UCHL3, Ubiquitin carboxyl-terminal hydrolase in Felis catus

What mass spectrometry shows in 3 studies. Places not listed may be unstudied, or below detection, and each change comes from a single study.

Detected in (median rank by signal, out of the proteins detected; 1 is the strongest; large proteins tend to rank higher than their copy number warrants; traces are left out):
oocytes: #340 of 3200 (1 study)
skeletal muscle: #670 of 2100 (1 study)
renal cortex: #1400 of 2600 (1 study)